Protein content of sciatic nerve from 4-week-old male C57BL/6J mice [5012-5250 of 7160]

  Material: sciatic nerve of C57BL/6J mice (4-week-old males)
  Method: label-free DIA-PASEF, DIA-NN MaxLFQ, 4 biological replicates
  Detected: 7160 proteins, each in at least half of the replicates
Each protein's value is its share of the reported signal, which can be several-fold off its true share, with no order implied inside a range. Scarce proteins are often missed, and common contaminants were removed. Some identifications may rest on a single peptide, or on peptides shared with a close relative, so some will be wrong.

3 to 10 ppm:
  Abca2, ATP-binding cassette sub-family A member 2
  Abcb10, ATP-binding cassette sub-family B member 10, mitochondrial
  Adamts20, A disintegrin and metalloproteinase with thrombospondin motifs 20
  Adamtsl4, ADAMTS-like protein 4
  Adar, Double-stranded RNA-specific adenosine deaminase
  Adh7, All-trans-retinol dehydrogenase [NAD(+)] ADH7
  Aftph, Aftiphilin
  Ago3, Protein argonaute-3
  Agpat5, 1-acyl-sn-glycerol-3-phosphate acyltransferase epsilon
  Agtpbp1, Cytosolic carboxypeptidase 1
  Akap9, A-kinase anchor protein 9
  Alg9, Alpha-1,2-mannosyltransferase ALG9
  Amz2, Archaemetzincin-2
  Aox2, Aldehyde oxidase 2
  Apba3, Amyloid-beta A4 precursor protein-binding family A member 3
  Apbb1ip, Amyloid beta A4 precursor protein-binding family B member 1-interacting protein
  Arhgap18, Rho GTPase-activating protein 18
  Arid1a, AT-rich interactive domain-containing protein 1A
  Atat1, Alpha-tubulin N-acetyltransferase 1
  Atp7a, Copper-transporting ATPase 1
  B3glct, Beta-1,3-glucosyltransferase
  Bloc1s4, Biogenesis of lysosome-related organelles complex 1 subunit 4
  Bmpr1a, Bone morphogenetic protein receptor type-1A
  C2cd5, C2 domain-containing protein 5
  Capn6, Calpain-6
  Ccm2, Cerebral cavernous malformations protein 2 homolog
  Cd14, Monocyte differentiation antigen CD14
  Cd38, ADP-ribosyl cyclase/cyclic ADP-ribose hydrolase 1
  Cdc42se2, CDC42 small effector protein 2
  Cdk11b, Cyclin-dependent kinase 11B
  Cdk14, Cyclin-dependent kinase 14
  Cdk16, Cyclin-dependent kinase 16
  Ces1e/Ces1f, Carboxylesterase 1E
  Cetn3, Centrin-3
  Chml, Rab proteins geranylgeranyltransferase component A 2
  Chp2, Calcineurin B homologous protein 2
  Ciao2a, Cytosolic iron-sulfur assembly component 2A
  Clip3, CAP-Gly domain-containing linker protein 3
  Coq8a, Atypical kinase COQ8A, mitochondrial
  Cox20, Cytochrome c oxidase assembly protein COX20, mitochondrial
  Cox7a2l
  Cpsf1, Cleavage and polyadenylation specificity factor subunit 1
  Creb1, Cyclic AMP-responsive element-binding protein 1
  Crp, C-reactive protein
  Cyb5d2, Neuferricin
  Cybb, NADPH oxidase 2
  Cyp27a1, Sterol 26-hydroxylase, mitochondrial
  Cyp4b1, Cytochrome P450 4B1
  D3Ertd751e, UPF0462 protein C4orf33 homolog
  Dbndd2, Dysbindin domain-containing protein 2
  Dcaf11, DDB1- and CUL4-associated factor 11
  Decr2, Peroxisomal 2,4-dienoyl-CoA reductase [(3E)-enoyl-CoA-producing]
  Dennd5a, DENN domain-containing protein 5A
  Dock5, Dedicator of cytokinesis protein 5
  Dtx3, Probable E3 ubiquitin-protein ligase DTX3
  Dusp23, Dual specificity protein phosphatase 23
  Dusp28, Dual specificity phosphatase 28
  Eef1akmt2, EEF1A lysine methyltransferase 2
  Eif2ak2, Interferon-induced, double-stranded RNA-activated protein kinase
  Eif2s3y, Eukaryotic translation initiation factor 2 subunit 3, Y-linked
  Entpd5, Ectonucleoside triphosphate diphosphohydrolase 5
  Epn3, Epsin-3
  Erc2, ERC protein 2
  Fads3, Fatty acid desaturase 3
  Fahd1, Oxaloacetate tautomerase FAHD1, mitochondrial
  Fam107a, Actin-associated protein FAM107A
  Fam136a, Protein FAM136A
  Fbxl8, F-box/LRR-repeat protein 8
  Fbxw11, F-box/WD repeat-containing protein 11
  Fcn1, Ficolin-1
  Fez1, Fasciculation and elongation protein zeta-1
  Fzd1, Frizzled-1
  Gar1, H/ACA ribonucleoprotein complex subunit 1
  Gga2, ADP-ribosylation factor-binding protein GGA2
  Gnpnat1, Glucosamine 6-phosphate N-acetyltransferase
  Golga4, Golgin subfamily A member 4
  Gorasp1, Golgi reassembly-stacking protein 1
  Gpat3, Glycerol-3-phosphate acyltransferase 3
  Grb10, Growth factor receptor-bound protein 10
  Grn, Progranulin
  Gsdme, Gasdermin-E
  Gtf3c5, General transcription factor 3C polypeptide 5
  Gtpbp4, GTP-binding protein 4
  H2-Aa
  Hdhd5, Haloacid dehalogenase-like hydrolase domain-containing 5
  Hexim1, Protein HEXIM1
  Hgh1, Protein HGH1 homolog
  Hmcn2, Hemicentin-2
  Hmga2, High mobility group protein HMGI-C
  Hscb, Iron-sulfur cluster co-chaperone protein HscB
  Hspb7, Heat shock protein beta-7
  Igfals, Insulin-like growth factor-binding protein complex acid labile subunit
  Il33, Interleukin-33
  Impdh1, Inosine-5'-monophosphate dehydrogenase 1
  Irf2bpl, Probable E3 ubiquitin-protein ligase IRF2BPL
  Lgals7, Galectin-7
  Lgi4, Leucine-rich repeat LGI family member 4
  Lhfpl2, LHFPL tetraspan subfamily member 2 protein
  Lrba, Lipopolysaccharide-responsive and beige-like anchor protein
  Lrch4, Leucine-rich repeat and calponin homology domain-containing protein 4
  Lrp6, Low-density lipoprotein receptor-related protein 6
  Lysmd1, LysM and putative peptidoglycan-binding domain-containing protein 1
  Lysmd2, LysM and putative peptidoglycan-binding domain-containing protein 2
  Map2k5, Dual specificity mitogen-activated protein kinase kinase 5
  Masp2, Mannan-binding lectin serine protease 2
  Maz, Myc-associated zinc finger protein
  Mboat1, Membrane-bound glycerophospholipid O-acyltransferase 1
  Me3, NADP-dependent malic enzyme, mitochondrial
  Mea1, Male-enhanced antigen 1
  Mfap1a/Mfap1b, Microfibrillar-associated protein 1A
  Mfn1, Mitofusin-1
  Mgp, Matrix Gla protein
  Mical2, [F-actin]-monooxygenase MICAL2
  Mlf2, Myeloid leukemia factor 2
  Mpp7, MAGUK p55 subfamily member 7
  Mrpl13, Large ribosomal subunit protein uL13m
  Mrpl15, Large ribosomal subunit protein uL15m
  Mrpl17, Large ribosomal subunit protein bL17m
  Mrpl19, Large ribosomal subunit protein bL19m
  Mrpl2, Large ribosomal subunit protein uL2m
  Mrpl37, Large ribosomal subunit protein mL37
  Mrps5, Small ribosomal subunit protein uS5m
  Mtnd5, NADH-ubiquinone oxidoreductase chain 5
  Mtpap, Poly(A) RNA polymerase, mitochondrial
  Myorg, Myogenesis-regulating glycosidase
  Naa30, N-alpha-acetyltransferase 30
  Natd1, Protein NATD1
  Ndufaf7, Protein arginine methyltransferase NDUFAF7, mitochondrial
  Neo1, Neogenin
  Neu1, Sialidase-1
  Nfix, Nuclear factor 1 X-type
  Nfkbib, NF-kappa-B inhibitor beta
  Nfyb, Nuclear transcription factor Y subunit beta
  Nipbl, Nipped-B-like protein
  Ntan1, Protein N-terminal asparagine amidohydrolase
  Ntn1, Netrin-1
  Nufip2, FMR1-interacting protein NUFIP2
  Nup35, Nucleoporin NUP35
  Optn, Optineurin
  Os9, Protein OS-9
  Osbpl10/Osbpl11, Oxysterol-binding protein-related protein 10
  Oxnad1, Oxidoreductase NAD-binding domain-containing protein 1
  P2ry2, P2Y purinoceptor 2
  Paqr6, Membrane progestin receptor delta
  Parn, Poly(A)-specific ribonuclease PARN
  Pawr, PRKC apoptosis WT1 regulator protein
  Pcbp3, Poly(rC)-binding protein 3
  Pcm1, Pericentriolar material 1 protein
  Pde4d, 3',5'-cyclic-AMP phosphodiesterase 4D
  Pex16, Peroxisomal membrane protein PEX16
  Phactr4, Phosphatase and actin regulator 4
  Phaf1, Phagosome assembly factor 1
  Phc3, Polyhomeotic-like protein 3
  Phkg2, Phosphorylase b kinase gamma catalytic chain, liver/testis isoform
  Phykpl, 5-phosphohydroxy-L-lysine phospho-lyase
  Pik3c2a, Phosphatidylinositol 4-phosphate 3-kinase C2 domain-containing subunit alpha
  Pip4p2, Type 2 phosphatidylinositol 4,5-bisphosphate 4-phosphatase
  Pla2g4a, Cytosolic phospholipase A2
  Plcl1, Inactive phospholipase C-like protein 1
  Plekha2, Pleckstrin homology domain-containing family A member 2
  Plekhg2, Pleckstrin homology domain-containing family G member 2
  Pnpla6, Patatin-like phospholipase domain-containing protein 6
  Polr2l, DNA-directed RNA polymerases I, II, and III subunit RPABC5
  Pom121, Nuclear envelope pore membrane protein POM 121
  Ppl, Periplakin
  Ppwd1, Peptidylprolyl isomerase domain and WD repeat-containing protein 1
  Prkaa2, 5'-AMP-activated protein kinase catalytic subunit alpha-2
  Prkci, Protein kinase C iota type
  Prkdc, DNA-dependent protein kinase catalytic subunit
  Ptprj, Receptor-type tyrosine-protein phosphatase eta
  Ptrh2, Peptidyl-tRNA hydrolase 2, mitochondrial
  Purg, Purine-rich element-binding protein gamma
  Pxmp4, Peroxisomal membrane protein 4
  Rab30, Ras-related protein Rab-30
  Rab43, Ras-related protein Rab-43
  Radil, Ras-associating and dilute domain-containing protein
  Rarres2, Retinoic acid receptor responder protein 2
  Rasa2, Ras GTPase-activating protein 2
  Rbm26, RNA-binding protein 26
  Rbm7, RNA-binding protein 7
  Rftn2, Raftlin-2
  Rfx1, MHC class II regulatory factor RFX1
  Rgma, Repulsive guidance molecule A
  Rhbdf2, Inactive rhomboid protein 2
  Rnf31, E3 ubiquitin-protein ligase RNF31
  Rps6kb1, Ribosomal protein S6 kinase beta-1
  Rsl1d1, Ribosomal L1 domain-containing protein 1
  Rsrc2, Arginine/serine-rich coiled-coil protein 2
  Rtf1, RNA polymerase-associated protein RTF1 homolog
  Rtn4rl2, Reticulon-4 receptor-like 2
  S100a3, Protein S100-A3
  Sap130, Histone deacetylase complex subunit SAP130
  Scn4b, Sodium channel regulatory subunit beta-4
  Sco2, Protein SCO2 homolog, mitochondrial
  Senp8, Sentrin-specific protease 8
  Sfr1, Swi5-dependent recombination DNA repair protein 1 homolog
  Sfxn2, Sideroflexin-2
  Sipa1l3, Signal-induced proliferation-associated 1-like protein 3
  Slc35a1, CMP-sialic acid transporter
  Slc5a3, Sodium/myo-inositol cotransporter
  Slit2, Slit homolog 2 protein
  Snx8, Sorting nexin-8
  Sowahc, Ankyrin repeat domain-containing protein SOWAHC
  Spata13, Spermatogenesis-associated protein 13
  Spp1, Osteopontin
  Spred1, Sprouty-related, EVH1 domain-containing protein 1
  Stard7, StAR-related lipid transfer protein 7, mitochondrial
  Stk32c, Serine/threonine-protein kinase 32C
  Stx16, Syntaxin-16
  Suds3, Sin3 histone deacetylase corepressor complex component SDS3
  Supv3l1, ATP-dependent RNA helicase SUPV3L1, mitochondrial
  Tgfbr2, TGF-beta receptor type-2
  Tmed3, Transmembrane emp24 domain-containing protein 3
  Tmem161a, Transmembrane protein 161A
  Tmem50b, Transmembrane protein 50B
  Tor1a, Torsin-1A
  Tsfm, Elongation factor Ts, mitochondrial
  Ttc26
  Ttc39b, Tetratricopeptide repeat protein 39B
  Tyw5, tRNA wybutosine-synthesizing protein 5
  Ubap2, Ubiquitin-associated protein 2
  Ube2g2, Ubiquitin-conjugating enzyme E2 G2
  Ulk3, Serine/threonine-protein kinase ULK3
  Usp19, Ubiquitin carboxyl-terminal hydrolase 19
  Vangl1, Vang-like protein 1
  Vars2, Valine--tRNA ligase, mitochondrial
  Vav3, Guanine nucleotide exchange factor VAV3
  Vkorc1, Vitamin K epoxide reductase complex subunit 1
  Wdtc1, WD and tetratricopeptide repeats protein 1
  Wrnip1, ATPase WRNIP1
  Xab2, Pre-mRNA-splicing factor SYF1
  Yars2, Tyrosine--tRNA ligase, mitochondrial
  Yipf6, Protein YIPF6
  Ythdc1, YTH domain-containing protein 1
  Ythdf3, YTH domain-containing family protein 3
  Zc3h11a, Zinc finger CCCH domain-containing protein 11A
  Zfyve1, Zinc finger FYVE domain-containing protein 1
  Zyg11b, Protein zyg-11 homolog B
  Zzef1, Zinc finger ZZ-type and EF-hand domain-containing protein 1